Title: CDC42 effector protein 4 (Cdc42ep4) in Rattus norvegicus

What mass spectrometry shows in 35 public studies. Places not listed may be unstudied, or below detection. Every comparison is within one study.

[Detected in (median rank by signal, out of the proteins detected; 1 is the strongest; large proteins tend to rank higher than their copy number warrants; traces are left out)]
cerebellum molecular layer — no. 420 of 5100 (1 study)
cerebellar white matter — no. 820 of 4900 (1 study)
visual cortex — no. 540 of 1900 (1 study)
brain — no. 1500 of 3900 (3 studies, 890 to 1900)
frontal cortex — no. 2000 of 5800 (2 studies, 2000 to 2100)
hippocampus — no. 1900 of 4800 (7 studies, 1100 to 2400)
lung — no. 2500 of 7600 (2 studies, 2000 to 3000)
trigeminal ganglion — no. 2200 of 4800 (1 study)
cerebral cortex — no. 2000 of 3900 (1 study)
spinal cord — no. 2800 of 7100 (1 study)
medial amygdala — no. 2300 of 4500 (1 study)
neocortex — no. 2100 of 3300 (1 study)
medial prefrontal cortex — no. 2400 of 4500 (1 study)
glomerulus — no. 3100 of 6200 (1 study)
INS-1 cells — no. 2900 of 5000 (1 study)
bone marrow mesenchymal stromal cells — no. 3600 of 7300 (1 study)
neurointermediate lobe of pituitary — no. 3700 of 7000 (1 study)
testis — no. 3300 of 5600 (1 study)
cortical neurons — no. 3100 of 4700 (1 study)
heart primordium — no. 4000 of 7200 (1 study)
cardiomyocytes — no. 3600 of 5500 (1 study)
heart — no. 4000 of 6500 (2 studies, 3900 to 4000)
kidney tubules — no. 3800 of 5900 (1 study)
primitive heart tube — no. 4500 of 7100 (1 study)
INS-1E cells — no. 6700 of 10000 (1 study)

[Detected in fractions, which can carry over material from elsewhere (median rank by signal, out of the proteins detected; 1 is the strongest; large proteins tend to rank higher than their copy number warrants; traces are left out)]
frontal cortex, synaptosomes — no. 1600 of 6700 (1 study)

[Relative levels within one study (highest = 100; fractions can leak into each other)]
lung 100, testis 50, skeletal muscle 44, kidney 26

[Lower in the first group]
thapsigargin 200 nM (16 h) vs untreated, in rat INS-1E insulinoma cells: 1.5x (n=2)
thapsigargin 200 nM (24 h) vs untreated, in rat INS-1E insulinoma cells: 1.8x (n=2)
palmitate 0.4 mM (24 h) vs untreated, in rat INS-1E insulinoma cells: 1.6x (n=2)

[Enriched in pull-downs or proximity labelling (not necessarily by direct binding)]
wild-type 14-3-3 pull-down vs K49E mutant 14-3-3 pull-down, both with vehicle, in GST-14-3-3 epsilon pull-downs from cortical neuron lysate of embryonic rats: quantified only in WT vehicle (n=3)

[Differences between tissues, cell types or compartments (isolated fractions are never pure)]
lung vs kidney, in Rattus norvegicus: 3.5x higher (n=4)

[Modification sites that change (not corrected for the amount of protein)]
S11 phosphorylation (B1WC33): TPA vs untreated, in differentiated rat L6 myotubes: 6.7x higher (n=3)
S11 phosphorylation (B1WC33): hyperosmotic stress vs untreated, in differentiated rat L6 myotubes: 3.9x higher (n=3)
S116 phosphorylation (B1WC33): hyperosmotic stress vs untreated, in differentiated rat L6 myotubes: 2.3x lower (n=3)
S136 phosphorylation (B1WC33): DNP vs untreated, in differentiated rat L6 myotubes: 1.6x lower (n=4)
S136 phosphorylation (B1WC33): hyperosmotic stress vs untreated, in differentiated rat L6 myotubes: 1.9x lower (n=3)
S140 phosphorylation (B1WC33): DNP vs untreated, in differentiated rat L6 myotubes: 1.5x lower (n=4)
S140 phosphorylation (B1WC33): hyperosmotic stress vs untreated, in differentiated rat L6 myotubes: 1.9x lower (n=3)
S306 phosphorylation (B1WC33): hyperosmotic stress vs untreated, in differentiated rat L6 myotubes: 1.8x lower (n=3)
S64 phosphorylation (B1WC33): myocardial hypertrophy and fibrosis model vs control, in rat cardiac cells in an in vitro model of myocardial hypertrophy and fibrosis: 1.5x lower (n=3)
S64 phosphorylation (B1WC33): hyperosmotic stress vs untreated, in differentiated rat L6 myotubes: 2.7x lower (n=3)